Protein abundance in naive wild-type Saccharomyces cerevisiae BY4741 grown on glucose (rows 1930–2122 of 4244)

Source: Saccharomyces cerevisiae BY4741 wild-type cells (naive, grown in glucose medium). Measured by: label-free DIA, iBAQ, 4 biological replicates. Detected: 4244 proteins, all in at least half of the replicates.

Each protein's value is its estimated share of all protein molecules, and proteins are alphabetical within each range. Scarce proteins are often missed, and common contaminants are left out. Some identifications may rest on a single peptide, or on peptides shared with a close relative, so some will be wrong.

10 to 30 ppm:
Aspartate aminotransferase, mitochondrial (AAT1) [Q01802]; Proteasome assembly chaperone 2 (ADD66) [P36040]; Probable ATP-dependent permease (ADP1) [P25371]; Alpha-1,3/1,6-mannosyltransferase ALG2 (ALG2) [P43636]; Dolichyl-phosphate beta-glucosyltransferase (ALG5) [P40350]; AP-1 complex subunit gamma-1 (APL4) [Q12028]; AP-3 complex subunit delta (APL5) [Q08951]; AP-3 complex subunit beta (APL6) [P46682]; AP-3 complex subunit sigma (APS3) [P47064]; Adenine phosphoribosyltransferase 2 (APT2) [P36973]; DASH complex subunit ASK1 (ASK1) [P35734]; Alcohol O-acetyltransferase 2 (ATF2) [P53296]; Autophagy-related protein 33 (ATG33) [Q06485]; Ammonia transport outward protein 2 (ATO2) [P32907]; Bud emergence protein 1 (BEM1) [P29366]; Biotin--protein ligase (BPL1) [P48445]; Pre-mRNA-splicing factor CWC26 (BUD13) [P46947].
Bud site selection protein 14 (BUD14) [P27637]; Protein CBP3, mitochondrial (CBP3) [P21560]; Cytochrome B pre-mRNA-processing protein 6 (CBP6) [P07253]; General negative regulator of transcription subunit 1 (CDC39) [P25655]; Phosphatidate cytidylyltransferase (CDS1) [P38221]; Cytoplasmic export protein 1 (CEX1) [Q12453]; rRNA-processing protein CGR1 (CGR1) [P53188]; Probable electron transfer flavoprotein-ubiquinone oxidoreductase, mitochondrial (CIR2) [Q08822]; Choline kinase (CKI1) [P20485]; COX assembly mitochondrial protein 2 (CMC2) [Q3E7A4]; Conserved oligomeric Golgi complex subunit 7 (COG7) [P53195]; 2-methoxy-6-polyprenyl-1,4-benzoquinol methylase, mitochondrial (COQ5) [P49017]; Cytochrome c oxidase subunit 12, mitochondrial (COX12) [Q01519]; Cytochrome c oxidase assembly protein COX18, mitochondrial (COX18) [P53239]; Cholinephosphotransferase 1 (CPT1) [P17898]; Mediator of RNA polymerase II transcription subunit 9 (CSE2) [P33308]; RNA polymerase-associated protein CTR9 (CTR9) [P89105].
CDC48-associated ubiquitin-like/zinc finger protein 1 (CUZ1) [P53899]; Pre-mRNA-splicing factor CWC24 (CWC24) [P53769]; DASH complex subunit DAD1 (DAD1) [Q12248]; DASH complex subunit DAD3 (DAD3) [P69850]; DASH complex subunit DAM1 (DAM1) [P53267]; Dipeptidyl aminopeptidase B (DAP2) [P18962]; Putative uridine kinase DAS2 (DAS2) [Q12084]; Deoxycytidylate deaminase (DCD1) [P06773]; CTP-dependent diacylglycerol kinase 1 (DGK1) [Q12382]; Dicarboxylic amino acid permease (DIP5) [P53388]; Protein DOS2 (DOS2) [P54858]; D-serine dehydratase (DSD1) [P53095]; Protein transport protein DSL1 (DSL1) [P53847]; Protein-lysine N-methyltransferase EFM1 (EFM1) [P38732]; Elongator complex protein 4 (ELP4) [Q02884]; Elongator complex protein 6 (ELP6) [Q04868]; Endoplasmic reticulum membrane protein complex subunit 10 (EMC10) [Q12025].
Protein ERP3 (ERP3) [Q12403]; FAD-linked sulfhydryl oxidase ERV2 (ERV2) [Q12284]; Very long-chain fatty acid transport protein (FAT1) [P38225]; Pre-mRNA polyadenylation factor FIP1 (FIP1) [P45976]; ATP-dependent helicase FUN30 (FUN30) [P31380]; GPI transamidase component GAA1 (GAA1) [P39012]; Serine/threonine-protein kinase GIN4 (GIN4) [Q12263]; Guanine nucleotide-binding protein alpha-1 subunit (GPA1) [P08539]; GPI transamidase component GPI17 (GPI17) [Q04080]; Glucosidase 2 subunit beta (GTB1) [Q04924]; Inner nuclear membrane protein HEH2 (HEH2) [Q03281]; Fatty aldehyde dehydrogenase HFD1 (HFD1) [Q04458]; Protein HLJ1 (HLJ1) [P48353]; Serine/threonine-protein kinase HRK1 (HRK1) [Q08732]; Glutathione-independent glyoxalase HSP31 (HSP31) [Q04432]; Heat shock protein 42 (HSP42) [Q12329]; Ino eighty subunit 3 (IES3) [Q12345].
Iron sulfur cluster assembly protein 1, mitochondrial (ISU1) [Q03020]; Intrastrand cross-link recognition protein (IXR1) [P33417]; Proline-rich protein LAS17 (LAS17) [Q12446]; Dihydrosphingosine 1-phosphate phosphatase LCB3 (LCB3) [P47013]; LAS seventeen-binding protein 5 (LSB5) [P25369]; Protein MAM3 (MAM3) [Q12296]; DNA replication licensing factor MCM2 (MCM2) [P29469]; Mediator of RNA polymerase II transcription subunit 11 (MED11) [Q99278]; Mediator of RNA polymerase II transcription subunit 8 (MED8) [P38304]; Sulfate adenylyltransferase (MET3) [P08536]; THO complex subunit MFT1 (MFT1) [P33441]; MICOS complex subunit MIC12 (MIC12) [P38341]; Endoplasmic reticulum mannosyl-oligosaccharide 1,2-alpha-mannosidase (MNS1) [P32906]; Small ribosomal subunit protein uS2m (MRP4) [P32902]; Large ribosomal subunit protein bL27m (MRP7) [P12687]; Large ribosomal subunit protein mL38 (MRPL35) [Q06678]; Large ribosomal subunit protein mL54 (MRPL37) [P36532].
Large ribosomal subunit protein uL6m (MRPL6) [P32904]; Small ribosomal subunit protein mS45 (MRPS35) [P53292]; Meiotic sister-chromatid recombination protein 3 (MSC3) [Q05812]; Meiotic sister-chromatid recombination protein 6, mitochondrial (MSC6) [Q08818]; DNA mismatch repair protein MSH2 (MSH2) [P25847]; Protein MSO1 (MSO1) [P53604]; Exosome complex component MTR3 (MTR3) [P48240]; N-terminal acetyltransferase B complex catalytic subunit NAT3 (NAT3) [Q06504]; RNA exonuclease NGL2 (NGL2) [Q03264]; Putative RNA-binding protein involved in heterochromatin assembly (NRP1) [P32770]; Nucleoporin NUP84 (NUP84) [P52891]; Dehydrodolichyl diphosphate synthase complex subunit NUS1 (NUS1) [Q12063]; Mitochondrial outer membrane protein OM45 (OM45) [P16547]; Protein OPI10 (OPI10) [Q08202]; Protein ORM2 (ORM2) [Q06144]; Dolichyl-diphosphooligosaccharide--protein glycosyltransferase subunit OST5 (OST5) [Q92316]; Ubiquitin thioesterase OTU1 (OTU1) [P43558].
MAP kinase kinase PBS2 (PBS2) [P08018]; Probable tubulin--tyrosine ligase PBY1 (PBY1) [P38254]; Pyruvate decarboxylase isozyme 2 (PDC5) [P16467]; ATP-dependent permease PDR12 (PDR12) [Q02785]; Peroxisomal membrane protein PEX30 (PEX30) [Q06169]; Protein interacting with Hsp90 1 (PIH1) [P38768]; DNA polymerase alpha subunit B (POL12) [P38121]; Pore membrane protein of 33 kDa (POM33) [Q12164]; Endopolyphosphatase (PPN1) [Q04119]; DNA primase small subunit (PRI1) [P10363]; Phosphoribomutase (PRM15) [Q03262]; [Pyruvate dehydrogenase [acetyl-transferring]]-phosphatase 1, mitochondrial (PTC5) [Q12511]; Protein PTI1 (PTI1) [P39927]; DNA repair and recombination protein RAD52 (RAD52) [P06778]; Ubiquitin-conjugating enzyme E2 2 (RAD6) [P06104]; Protein farnesyltransferase/geranylgeranyltransferase type-1 subunit alpha (RAM2) [P29703]; 25S rRNA (cytosine(2278)-C(5))-methyltransferase (RCM1) [P53972].
Protein RCR2 (RCR2) [Q03446]; Resistance to glucose repression protein 1 (REG1) [Q00816]; Partitioning protein REP1 (REP1) [P03871]; GTP cyclohydrolase-2 (RIB1) [P38066]; Serine/threonine-protein kinase RIO1 (RIO1) [Q12196]; Cytochrome b-c1 complex subunit Rieske, mitochondrial (RIP1) [P08067]; Ribosomal lysine N-methyltransferase 4 (RKM4) [Q12504]; Ribonuclease H2 subunit B (RNH202) [Q05635]; Ribosomal RNA-processing protein 7 (RRP7) [P25368]; Chromatin structure-remodeling complex subunit RSC2 (RSC2) [Q06488]; Chromatin structure-remodeling complex subunit RSC4 (RSC4) [Q02206]; Small ribosomal subunit protein uS10m (RSM10) [Q03201]; Retrograde regulation protein 1 (RTG1) [P32607]; Serine/threonine-protein phosphatase 2A 56 kDa regulatory subunit delta isoform (RTS1) [P38903]; Protein SAN1 (SAN1) [P22470]; SIT4-associating protein SAP155 (SAP155) [P43612]; Suppressor of disruption of TFIIS (SDT1) [P53078].
Protein transport protein SEC1 (SEC1) [P30619]; Protein transport protein SFT1 (SFT1) [P43682]; SWI5-dependent HO expression protein 2 (SHE2) [P36068]; Nucleotide exchange factor SIL1 (SIL1) [Q08199]; Transcriptional regulatory protein SIN3 (SIN3) [P22579]; Antiviral helicase SKI2 (SKI2) [P35207]; Superkiller protein 3 (SKI3) [P17883]; Kinetochore protein SLK19 (SLK19) [Q08581]; Structural maintenance of chromosomes protein 3 (SMC3) [P47037]; Protein SNA4 (SNA4) [Q07549]; SAGA complex subunit SPT8 (SPT8) [P38915]; Iron-sulfur cluster biogenesis chaperone, mitochondrial (SSQ1) [Q05931]; Serine/threonine-protein kinase STE20 (STE20) [Q03497]; Suppressor protein STP22 of temperature-sensitive alpha-factor receptor and arginine permease (STP22) [P25604]; Invertase 2 (SUC2) [P00724]; Regulatory protein SWI6 (SWI6) [P09959]; Transcription initiation factor TFIID subunit 1 (TAF1) [P46677].
Thiamine pyrophosphokinase (THI80) [P35202]; Mitochondrial import inner membrane translocase subunit TIM12 (TIM12) [P32830]; Mitochondrial import inner membrane translocase subunit TIM17 (TIM17) [P39515]; Transcription initiation factor IIA large subunit (TOA1) [P32773]; Transcriptional regulatory protein TOD6 (TOD6) [P34219]; DNA topoisomerase 1 (TOP1) [P04786]; cAMP-dependent protein kinase type 3 (TPK3) [P05986]; tRNA 2'-phosphotransferase (TPT1) [Q12272]; tRNA (uracil(54)-C(5))-methyltransferase (TRM2) [P33753]; Golgi apparatus membrane protein TVP18 (TVP18) [Q04767]; Transposon Ty1-ML1 Gag polyprotein (TY1A-ML1) [Q04706]; Prephenate dehydrogenase [NADP(+)] (TYR1) [P20049]; Ubiquitin carboxyl-terminal hydrolase 2 (UBP2) [Q01476]; E3 ubiquitin-protein ligase UBR1 (UBR1) [P19812]; Nucleolar pre-ribosomal-associated protein 1 (URB1) [P34241]; Intracellular protein transport protein USO1 (USO1) [P25386]; U3 small nucleolar RNA-associated protein 6 (UTP6) [Q02354].
Vacuolar morphogenesis protein 7 (VAM7) [P32912]; V-type proton ATPase subunit c' (VMA11) [P32842]; Vacuolar protein-sorting-associated protein 24 (VPS24) [P36095]; Vacuolar protein-sorting-associated protein 60 (VPS60) [Q03390]; Transcriptional modulator WTM2 (WTM2) [Q12206]; Probable gluconokinase (YDR248C) [Q03786]; Uncharacterized protein YDR391C (YDR391C) [Q04170]; ATP-dependent kinase YFH7 (YFH7) [P43591]; Uncharacterized membrane protein YGR026W (YGR026W) [P53217]; Uncharacterized protein YGR117C (YGR117C) [P53270]; Uncharacterized protein YHR138C (YHR138C) [P38841]; Protein YIP4 (YIP4) [P53093]; Uncharacterized protein YJL133C-A (YJL133C-A) [Q3E7A3]; Putative acetyltransferase YJL218W (YJL218W) [P40892]; Uncharacterized protein YJR142W (YJR142W) [P47173]; CRAL-TRIO domain-containing protein YKL091C (YKL091C) [P33324]; Abasic site processing protein YMR114C (YMR114C) [Q04471].
Putative alanyl-tRNA editing protein alaX (YNL040W) [P53960]; Uncharacterized membrane protein YNL320W (YNL320W) [P42840]; Serine/threonine-protein kinase YPK2/YKR2 (YPK2) [P18961]; UPF0495 protein YPR010C-A (YPR010C-A) [A5Z2X5]; Protein YSC84 (YSC84) [P32793]; Mitochondrial protein import protein ZIM17 (ZIM17) [P42844].